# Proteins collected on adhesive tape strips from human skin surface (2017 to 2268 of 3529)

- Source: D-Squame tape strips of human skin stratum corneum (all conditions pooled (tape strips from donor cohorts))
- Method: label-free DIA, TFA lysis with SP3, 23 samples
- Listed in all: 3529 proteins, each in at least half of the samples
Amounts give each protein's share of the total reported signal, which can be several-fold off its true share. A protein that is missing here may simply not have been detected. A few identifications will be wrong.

2017. SF3B5 Splicing factor 3B subunit 5	9.1 ppm, detected in 17 of 23
2018. TCERG1 Transcription elongation regulator 1	9.1 ppm, detected in 18 of 23
2019. DLGAP4 Disks large-associated protein 4	9.1 ppm, detected in 14 of 23
2020. BCL2L1 Bcl-2-like protein 1	9.1 ppm, detected in 17 of 23
2021. WDR13 WD repeat-containing protein 13	9.1 ppm, detected in 17 of 23
2022. ANP32E Acidic leucine-rich nuclear phosphoprotein 32 family member E	9 ppm, detected in 16 of 23
2023. TRAPPC6B Trafficking protein particle complex subunit 6B	9 ppm, detected in 17 of 23
2024. DTYMK Thymidylate kinase	9 ppm, detected in 14 of 23
2025. EIF2B1 Translation initiation factor eIF2B subunit alpha	9 ppm, detected in 16 of 23
2026. KCTD11 BTB/POZ domain-containing protein KCTD11	9 ppm, detected in 15 of 23
2027. GLG1 Golgi apparatus protein 1	9 ppm
2028. ATP5PF ATP synthase peripheral stalk subunit F6, mitochondrial	9 ppm, detected in 13 of 23
2029. NUDT1 Oxidized purine nucleoside triphosphate hydrolase	8.9 ppm, detected in 19 of 23
2030. HAGH Hydroxyacylglutathione hydrolase, mitochondrial	8.9 ppm, detected in 21 of 23
2031. YPEL5 Protein yippee-like 5	8.9 ppm, detected in 20 of 23
2032. NDUFS4 NADH dehydrogenase [ubiquinone] iron-sulfur protein 4, mitochondrial	8.9 ppm, detected in 15 of 23
2033. TPD52L1 Tumor protein D53	8.9 ppm, detected in 13 of 23
2034. PPP2R5E Serine/threonine-protein phosphatase 2A 56 kDa regulatory subunit epsilon isoform	8.9 ppm, detected in 18 of 23
2035. DNAJC7 DnaJ homolog subfamily C member 7	8.9 ppm, detected in 16 of 23
2036. TRADD Tumor necrosis factor receptor type 1-associated DEATH domain protein	8.9 ppm, detected in 16 of 23
2037. POLDIP2 Polymerase delta-interacting protein 2	8.9 ppm, detected in 15 of 23
2038. AGT Angiotensinogen	8.9 ppm, detected in 19 of 23
2039. CTBP1 C-terminal-binding protein 1	8.9 ppm, detected in 20 of 23
2040. LUC7L3 Luc7-like protein 3	8.8 ppm, detected in 16 of 23
2041. NUDT2 Bis(5'-nucleosyl)-tetraphosphatase [asymmetrical]	8.8 ppm, detected in 19 of 23
2042. SDF2L1 Stromal cell-derived factor 2-like protein 1	8.8 ppm, detected in 17 of 23
2043. MYO1B Unconventional myosin-Ib	8.8 ppm, detected in 20 of 23
2044. TRMT112 Multifunctional methyltransferase subunit TRM112-like protein	8.8 ppm, detected in 20 of 23
2045. WDR45 WD repeat domain phosphoinositide-interacting protein 4	8.8 ppm, detected in 18 of 23
2046. COA3 Cytochrome c oxidase assembly factor 3 homolog, mitochondrial	8.8 ppm, detected in 14 of 23
2047. HNRNPDL Heterogeneous nuclear ribonucleoprotein D-like	8.8 ppm, detected in 16 of 23
2048. JAGN1 Protein jagunal homolog 1	8.8 ppm, detected in 16 of 23
2049. MTA2 Metastasis-associated protein MTA2	8.8 ppm, detected in 17 of 23
2050. EIF2B3 Translation initiation factor eIF2B subunit gamma	8.8 ppm, detected in 17 of 23
2051. UBLCP1 Ubiquitin-like domain-containing CTD phosphatase 1	8.8 ppm, detected in 19 of 23
2052. TCAF2 TRPM8 channel-associated factor 2	8.7 ppm, detected in 18 of 23
2053. UBQLN1 Ubiquilin-1	8.7 ppm, detected in 15 of 23
2054. GPX4 Phospholipid hydroperoxide glutathione peroxidase GPX4	8.7 ppm, detected in 18 of 23
2055. C4A Complement C4-A	8.7 ppm, detected in 18 of 23
2056. TOMM40 Mitochondrial import receptor subunit TOM40 homolog	8.7 ppm, detected in 17 of 23
2057. ERGIC3 Endoplasmic reticulum-Golgi intermediate compartment protein 3	8.7 ppm, detected in 20 of 23
2058. SPR Sepiapterin reductase	8.7 ppm, detected in 22 of 23
2059. RANBP2 E3 SUMO-protein ligase RanBP2	8.7 ppm, detected in 16 of 23
2060. SF1 Splicing factor 1	8.7 ppm, detected in 14 of 23
2061. PPP4C Serine/threonine-protein phosphatase 4 catalytic subunit	8.7 ppm, detected in 18 of 23
2062. RAB38 Ras-related protein Rab-38	8.7 ppm, detected in 14 of 23
2063. CASK Peripheral plasma membrane protein CASK	8.7 ppm, detected in 17 of 23
2064. SEC23A Protein transport protein Sec23A	8.7 ppm, detected in 20 of 23
2065. ABHD12 Lysophosphatidylserine lipase ABHD12	8.6 ppm, detected in 22 of 23
2066. DUSP23 Dual specificity protein phosphatase 23	8.6 ppm, detected in 19 of 23
2067. LYPLAL1 Lysophospholipase-like protein 1	8.6 ppm, detected in 19 of 23
2068. VASN Vasorin	8.6 ppm, detected in 16 of 23
2069. PDZK1IP1 PDZK1-interacting protein 1	8.6 ppm, detected in 19 of 23
2070. IDH3B Isocitrate dehydrogenase [NAD] subunit beta, mitochondrial	8.6 ppm, detected in 17 of 23
2071. LACRT Extracellular glycoprotein lacritin	8.6 ppm, detected in 14 of 23
2072. EXOC3 Exocyst complex component 3	8.6 ppm, detected in 20 of 23
2073. POLR2D DNA-directed RNA polymerase II subunit RPB4	8.6 ppm, detected in 17 of 23
2074. YTHDF2 YTH domain-containing family protein 2	8.6 ppm, detected in 13 of 23
2075. THEM6 Protein THEM6	8.6 ppm, detected in 20 of 23
2076. EIF4E2 Eukaryotic translation initiation factor 4E type 2	8.6 ppm, detected in 15 of 23
2077. EXOSC2 Exosome complex component RRP4	8.5 ppm, detected in 18 of 23
2078. MINK1 Misshapen-like kinase 1	8.5 ppm, detected in 19 of 23
2079. EPS15L1 Epidermal growth factor receptor substrate 15-like 1	8.5 ppm, detected in 20 of 23
2080. SELENOF Selenoprotein F	8.5 ppm, detected in 13 of 23
2081. ACO1 Cytoplasmic aconitate hydratase	8.5 ppm, detected in 22 of 23
2082. GK Glycerol kinase	8.5 ppm, detected in 19 of 23
2083. PNPO Pyridoxine-5'-phosphate oxidase	8.4 ppm, detected in 15 of 23
2084. CHID1 Chitinase domain-containing protein 1	8.4 ppm, detected in 16 of 23
2085. COX6B1 Cytochrome c oxidase subunit 6B1	8.4 ppm, detected in 20 of 23
2086. RELCH RAB11-binding protein RELCH	8.4 ppm, detected in 18 of 23
2087. GMFG Glia maturation factor gamma	8.4 ppm, detected in 15 of 23
2088. PLXDC2 Plexin domain-containing protein 2	8.4 ppm
2089. BCLAF1 Bcl-2-associated transcription factor 1	8.4 ppm, detected in 19 of 23
2090. GNAQ Guanine nucleotide-binding protein G(q) subunit alpha	8.3 ppm, detected in 14 of 23
2091. FEN1 Flap endonuclease 1	8.3 ppm, detected in 18 of 23
2092. EXOC4 Exocyst complex component 4	8.3 ppm, detected in 20 of 23
2093. POLR2H DNA-directed RNA polymerases I, II, and III subunit RPABC3	8.3 ppm, detected in 19 of 23
2094. MOSPD2 Motile sperm domain-containing protein 2	8.3 ppm, detected in 19 of 23
2095. OGDH 2-oxoglutarate dehydrogenase complex component E1	8.3 ppm
2096. FCGBP IgGFc-binding protein	8.3 ppm, detected in 22 of 23
2097. ERAP1 Endoplasmic reticulum aminopeptidase 1	8.2 ppm, detected in 20 of 23
2098. UBE2O (E3-independent) E2 ubiquitin-conjugating enzyme	8.2 ppm, detected in 15 of 23
2099. NXF1 Nuclear RNA export factor 1	8.2 ppm, detected in 20 of 23
2100. DAPP1 Dual adapter for phosphotyrosine and 3-phosphotyrosine and 3-phosphoinositide	8.2 ppm, detected in 17 of 23
2101. ACYP1 Acylphosphatase-1	8.2 ppm, detected in 16 of 23
2102. PEX14 Peroxisomal membrane protein PEX14	8.2 ppm, detected in 16 of 23
2103. HYPK Huntingtin-interacting protein K	8.2 ppm, detected in 15 of 23
2104. RSL1D1 Ribosomal L1 domain-containing protein 1	8.2 ppm, detected in 18 of 23
2105. DCUN1D1 DCN1-like protein 1	8.1 ppm, detected in 16 of 23
2106. NDUFS2 NADH dehydrogenase [ubiquinone] iron-sulfur protein 2, mitochondrial	8.1 ppm, detected in 19 of 23
2107. TPM1 Tropomyosin alpha-1 chain	8.1 ppm, detected in 18 of 23
2108. C1D Nuclear nucleic acid-binding protein C1D	8.1 ppm, detected in 12 of 23
2109. VPS18 Vacuolar protein sorting-associated protein 18 homolog	8.1 ppm
2110. PTPN6 Tyrosine-protein phosphatase non-receptor type 6	8.1 ppm, detected in 18 of 23
2111. PYM1 Partner of Y14 and mago	8.1 ppm, detected in 17 of 23
2112. NCF2 Neutrophil cytosol factor 2	8.1 ppm, detected in 19 of 23
2113. PTPN11 Tyrosine-protein phosphatase non-receptor type 11	8.1 ppm, detected in 19 of 23
2114. RIDA 2-iminobutanoate/2-iminopropanoate deaminase	8.1 ppm, detected in 18 of 23
2115. SKIC2 Superkiller complex protein 2	8 ppm, detected in 20 of 23
2116. ILVBL 2-hydroxyacyl-CoA lyase 2	8 ppm, detected in 19 of 23
2117. GID8 Glucose-induced degradation protein 8 homolog	8 ppm, detected in 15 of 23
2118. PPIE Peptidyl-prolyl cis-trans isomerase E	8 ppm, detected in 16 of 23
2119. BPI Bactericidal permeability-increasing protein	8 ppm, detected in 17 of 23
2120. IGHD Immunoglobulin heavy constant delta	8 ppm, detected in 12 of 23
2121. TM9SF2 Transmembrane 9 superfamily member 2	8 ppm, detected in 21 of 23
2122. NECAP2 Adaptin ear-binding coat-associated protein 2	8 ppm, detected in 16 of 23
2123. NMT1 Glycylpeptide N-tetradecanoyltransferase 1	8 ppm, detected in 17 of 23
2124. RAB32 Ras-related protein Rab-32	8 ppm, detected in 14 of 23
2125. SPTBN1 Spectrin beta chain, non-erythrocytic 1	8 ppm, detected in 20 of 23
2126. GAS7 Growth arrest-specific protein 7	8 ppm, detected in 15 of 23
2127. RBM25 RNA-binding protein 25	8 ppm, detected in 16 of 23
2128. LETM1 Mitochondrial proton/calcium exchanger protein	7.9 ppm, detected in 19 of 23
2129. EXOSC4 Exosome complex component RRP41	7.9 ppm, detected in 16 of 23
2130. G3BP2 Ras GTPase-activating protein-binding protein 2	7.9 ppm, detected in 20 of 23
2131. SRSF9 Serine/arginine-rich splicing factor 9	7.9 ppm, detected in 16 of 23
2132. ASPSCR1 Tether containing UBX domain for GLUT4	7.9 ppm, detected in 13 of 23
2133. MAP2K1 Dual specificity mitogen-activated protein kinase kinase 1	7.9 ppm, detected in 15 of 23
2134. IMMT MICOS complex subunit MIC60	7.9 ppm, detected in 19 of 23
2135. SMC1A Structural maintenance of chromosomes protein 1A	7.9 ppm, detected in 21 of 23
2136. HEBP1 Heme-binding protein 1	7.9 ppm, detected in 19 of 23
2137. SUCLG2 Succinate--CoA ligase [GDP-forming] subunit beta, mitochondrial	7.9 ppm, detected in 18 of 23
2138. MINPP1 Multiple inositol polyphosphate phosphatase 1	7.8 ppm, detected in 18 of 23
2139. SWAP70 Switch-associated protein 70	7.8 ppm, detected in 18 of 23
2140. STX18 Syntaxin-18	7.8 ppm, detected in 17 of 23
2141. RAD21 Double-strand-break repair protein rad21 homolog	7.8 ppm, detected in 18 of 23
2142. UBE2Z Ubiquitin-conjugating enzyme E2 Z	7.8 ppm, detected in 18 of 23
2143. SQLE Squalene monooxygenase	7.8 ppm, detected in 16 of 23
2144. RABGGTA Geranylgeranyl transferase type-2 subunit alpha	7.8 ppm, detected in 19 of 23
2145. RAB13 Ras-related protein Rab-13	7.7 ppm, detected in 17 of 23
2146. SAE1 SUMO-activating enzyme subunit 1	7.7 ppm, detected in 18 of 23
2147. GOSR2 Golgi SNAP receptor complex member 2	7.7 ppm, detected in 13 of 23
2148. CBR4 3-oxoacyl-[acyl-carrier-protein] reductase	7.7 ppm, detected in 20 of 23
2149. VPS37B Vacuolar protein sorting-associated protein 37B	7.7 ppm, detected in 18 of 23
2150. ALDH1A1 Aldehyde dehydrogenase 1A1	7.7 ppm, detected in 19 of 23
2151. TMEM45B Transmembrane protein 45B	7.7 ppm, detected in 17 of 23
2152. SF3A3 Splicing factor 3A subunit 3	7.7 ppm, detected in 16 of 23
2153. BCAT2 Branched-chain-amino-acid aminotransferase, mitochondrial	7.7 ppm, detected in 19 of 23
2154. RAP2C Ras-related protein Rap-2c	7.7 ppm, detected in 15 of 23
2155. STT3A Dolichyl-diphosphooligosaccharide--protein glycosyltransferase subunit STT3A	7.7 ppm
2156. ARHGEF1 Rho guanine nucleotide exchange factor 1	7.6 ppm, detected in 17 of 23
2157. SUPT4H1 Transcription elongation factor SPT4	7.6 ppm, detected in 13 of 23
2158. NPM3 Nucleoplasmin-3	7.6 ppm, detected in 13 of 23
2159. MMP9 Matrix metalloproteinase-9	7.6 ppm, detected in 16 of 23
2160. DNAJB2 DnaJ homolog subfamily B member 2	7.6 ppm, detected in 16 of 23
2161. NDUFA11 NADH dehydrogenase [ubiquinone] 1 alpha subcomplex subunit 11	7.6 ppm, detected in 15 of 23
2162. SEC63 Translocation protein SEC63 homolog	7.6 ppm, detected in 20 of 23
2163. TAP2 Antigen peptide transporter 2	7.6 ppm, detected in 20 of 23
2164. KLC1 Kinesin light chain 1	7.6 ppm, detected in 21 of 23
2165. SEPTIN10 Septin-10	7.6 ppm, detected in 17 of 23
2166. BAG1 BAG family molecular chaperone regulator 1	7.6 ppm, detected in 18 of 23
2167. APOOL MICOS complex subunit MIC27	7.5 ppm, detected in 14 of 23
2168. COPS7A COP9 signalosome complex subunit 7a	7.5 ppm, detected in 16 of 23
2169. PRDM1 PR domain zinc finger protein 1	7.5 ppm, detected in 16 of 23
2170. PSMD5 26S proteasome non-ATPase regulatory subunit 5	7.5 ppm, detected in 19 of 23
2171. NUDT16 U8 snoRNA-decapping enzyme	7.5 ppm
2172. PPP1R14B Protein phosphatase 1 regulatory subunit 14B	7.5 ppm, detected in 14 of 23
2173. GBP6 Guanylate-binding protein 6	7.5 ppm, detected in 13 of 23
2174. DCPS m7GpppX diphosphatase	7.5 ppm, detected in 15 of 23
2175. TRIM28 Transcription intermediary factor 1-beta	7.5 ppm, detected in 18 of 23
2176. EIF2B5 Translation initiation factor eIF2B subunit epsilon	7.5 ppm, detected in 17 of 23
2177. AMY1B/AMY1C/AMY1A Alpha-amylase 1B	7.5 ppm, detected in 20 of 23
2178. CHMP5 Charged multivesicular body protein 5	7.5 ppm, detected in 19 of 23
2179. GSTZ1 Maleylacetoacetate isomerase	7.5 ppm, detected in 18 of 23
2180. COPS3 COP9 signalosome complex subunit 3	7.4 ppm, detected in 17 of 23
2181. RPP14 Ribonuclease P protein subunit p14	7.4 ppm, detected in 19 of 23
2182. GNAI2 Guanine nucleotide-binding protein G(i) subunit alpha-2	7.4 ppm, detected in 19 of 23
2183. GOSR1 Golgi SNAP receptor complex member 1	7.4 ppm, detected in 15 of 23
2184. HOOK1 Protein Hook homolog 1	7.4 ppm, detected in 16 of 23
2185. S100B Protein S100-B	7.4 ppm, detected in 17 of 23
2186. ARRB1 Beta-arrestin-1	7.4 ppm, detected in 19 of 23
2187. ISG20 Interferon-stimulated gene 20 kDa protein	7.4 ppm, detected in 14 of 23
2188. ACY1 Aminoacylase-1	7.4 ppm, detected in 19 of 23
2189. RPRD1B Regulation of nuclear pre-mRNA domain-containing protein 1B	7.4 ppm, detected in 19 of 23
2190. PPM1A Protein phosphatase 1A	7.4 ppm, detected in 15 of 23
2191. DTD2 D-aminoacyl-tRNA deacylase 2	7.4 ppm
2192. MAN2B2 Epididymis-specific alpha-mannosidase	7.4 ppm, detected in 22 of 23
2193. LSP1 Lymphocyte-specific protein 1	7.4 ppm, detected in 13 of 23
2194. HMBS Porphobilinogen deaminase	7.4 ppm, detected in 19 of 23
2195. GSK3B Glycogen synthase kinase-3 beta	7.4 ppm, detected in 15 of 23
2196. ALOX15B Polyunsaturated fatty acid lipoxygenase ALOX15B	7.3 ppm, detected in 18 of 23
2197. PRPS1 Ribose-phosphate pyrophosphokinase 1	7.3 ppm, detected in 18 of 23
2198. DOCK9 Dedicator of cytokinesis protein 9	7.3 ppm, detected in 17 of 23
2199. APIP Methylthioribulose-1-phosphate dehydratase	7.3 ppm, detected in 20 of 23
2200. DHRS4 Dehydrogenase/reductase SDR family member 4	7.3 ppm, detected in 16 of 23
2201. RTCA RNA 3'-terminal phosphate cyclase	7.3 ppm, detected in 19 of 23
2202. ARAF Serine/threonine-protein kinase A-Raf	7.3 ppm, detected in 18 of 23
2203. MOB4 MOB-like protein phocein	7.3 ppm, detected in 14 of 23
2204. EXOC2 Exocyst complex component 2	7.3 ppm, detected in 18 of 23
2205. FYCO1 FYVE and coiled-coil domain-containing protein 1	7.3 ppm, detected in 15 of 23
2206. ABLIM1 Actin-binding LIM protein 1	7.2 ppm, detected in 14 of 23
2207. PRKCD Protein kinase C delta type	7.2 ppm, detected in 19 of 23
2208. COLGALT1 Procollagen galactosyltransferase 1	7.2 ppm, detected in 21 of 23
2209. SF3B4 Splicing factor 3B subunit 4	7.2 ppm, detected in 14 of 23
2210. DHRS7 Dehydrogenase/reductase SDR family member 7	7.2 ppm, detected in 17 of 23
2211. ZBTB8OS Protein archease	7.2 ppm, detected in 18 of 23
2212. LNX1 E3 ubiquitin-protein ligase LNX	7.2 ppm, detected in 17 of 23
2213. ESYT3 Extended synaptotagmin-3	7.2 ppm, detected in 19 of 23
2214. MYZAP Myocardial zonula adherens protein	7.2 ppm, detected in 16 of 23
2215. USP2 Ubiquitin carboxyl-terminal hydrolase 2	7.2 ppm, detected in 15 of 23
2216. RPA1 Replication protein A 70 kDa DNA-binding subunit	7.2 ppm, detected in 18 of 23
2217. LEMD2 LEM domain-containing protein 2	7.2 ppm, detected in 19 of 23
2218. KXD1 KxDL motif-containing protein 1	7.2 ppm, detected in 18 of 23
2219. AIFM1 Apoptosis-inducing factor 1, mitochondrial	7.2 ppm, detected in 22 of 23
2220. VMA22 Vacuolar ATPase assembly protein VMA22	7.2 ppm, detected in 13 of 23
2221. GABARAP Gamma-aminobutyric acid receptor-associated protein	7.1 ppm, detected in 14 of 23
2222. FLII Protein flightless-1 homolog	7.1 ppm, detected in 17 of 23
2223. PITRM1 Presequence protease, mitochondrial	7.1 ppm, detected in 18 of 23
2224. FNTB Protein farnesyltransferase subunit beta	7.1 ppm, detected in 17 of 23
2225. SOWAHC Ankyrin repeat domain-containing protein SOWAHC	7.1 ppm, detected in 16 of 23
2226. BABAM1 BRISC and BRCA1-A complex member 1	7.1 ppm, detected in 21 of 23
2227. LUC7L2 Putative RNA-binding protein Luc7-like 2	7.1 ppm, detected in 21 of 23
2228. PTMS Parathymosin	7.1 ppm, detected in 16 of 23
2229. CCS Copper chaperone for superoxide dismutase	7.1 ppm, detected in 18 of 23
2230. EXOC1 Exocyst complex component 1	7 ppm, detected in 16 of 23
2231. PPP2R5C Serine/threonine-protein phosphatase 2A 56 kDa regulatory subunit gamma isoform	7 ppm, detected in 16 of 23
2232. SIRPA Tyrosine-protein phosphatase non-receptor type substrate 1	7 ppm, detected in 21 of 23
2233. PTPRE Receptor-type tyrosine-protein phosphatase epsilon	7 ppm, detected in 17 of 23
2234. EMC3 ER membrane protein complex subunit 3	7 ppm, detected in 17 of 23
2235. DLG1 Disks large homolog 1	7 ppm, detected in 16 of 23
2236. API5 Apoptosis inhibitor 5	7 ppm, detected in 15 of 23
2237. NPLOC4 Nuclear protein localization protein 4 homolog	7 ppm, detected in 17 of 23
2238. SCRN2 Secernin-2	7 ppm, detected in 15 of 23
2239. SYNGR1 Synaptogyrin-1	6.9 ppm, detected in 20 of 23
2240. ITPRID2 Protein ITPRID2	6.9 ppm, detected in 17 of 23
2241. BSG Basigin	6.9 ppm, detected in 20 of 23
2242. OSBPL2 Oxysterol-binding protein-related protein 2	6.9 ppm, detected in 16 of 23
2243. RNF225 RING finger protein 225	6.9 ppm, detected in 19 of 23
2244. PAPSS1 Bifunctional 3'-phosphoadenosine 5'-phosphosulfate synthase 1	6.9 ppm, detected in 20 of 23
2245. GSTT1 Glutathione S-transferase theta-1	6.9 ppm, detected in 13 of 23
2246. UQCRH Cytochrome b-c1 complex subunit 6, mitochondrial	6.9 ppm, detected in 21 of 23
2247. RCN2 Reticulocalbin-2	6.9 ppm, detected in 15 of 23
2248. RPP30 Ribonuclease P protein subunit p30	6.9 ppm, detected in 17 of 23
2249. TOR1B Torsin-1B	6.9 ppm, detected in 19 of 23
2250. NPEPL1 Probable aminopeptidase NPEPL1	6.9 ppm, detected in 19 of 23
2251. TRAPPC4 Trafficking protein particle complex subunit 4	6.9 ppm, detected in 15 of 23
2252. C1QA Complement C1q subcomponent subunit A	6.9 ppm, detected in 13 of 23
2253. STX4 Syntaxin-4	6.9 ppm, detected in 22 of 23
2254. TRAPPC5 Trafficking protein particle complex subunit 5	6.8 ppm, detected in 17 of 23
2255. SFXN1 Sideroflexin-1	6.8 ppm, detected in 14 of 23
2256. NOMO1 BOS complex subunit NOMO1	6.8 ppm, detected in 21 of 23
2257. CFAP20 Cilia- and flagella-associated protein 20	6.8 ppm, detected in 15 of 23
2258. CHMP4C Charged multivesicular body protein 4c	6.8 ppm, detected in 20 of 23
2259. LARP4B La-related protein 4B	6.8 ppm, detected in 16 of 23
2260. ENSA Alpha-endosulfine	6.8 ppm, detected in 12 of 23
2261. POLR2E DNA-directed RNA polymerases I, II, and III subunit RPABC1	6.8 ppm, detected in 17 of 23
2262. MAP2K4 Dual specificity mitogen-activated protein kinase kinase 4	6.8 ppm, detected in 15 of 23
2263. CYB5B Cytochrome b5 type B	6.8 ppm, detected in 18 of 23
2264. BDH1 D-beta-hydroxybutyrate dehydrogenase, mitochondrial	6.8 ppm, detected in 19 of 23
2265. NDUFV3 NADH dehydrogenase [ubiquinone] flavoprotein 3, mitochondrial	6.8 ppm, detected in 12 of 23
2266. NFKB1 Nuclear factor NF-kappa-B p105 subunit	6.8 ppm, detected in 16 of 23
2267. C1S Complement C1s subcomponent	6.8 ppm, detected in 17 of 23
2268. LDLR Low-density lipoprotein receptor	6.8 ppm, detected in 19 of 23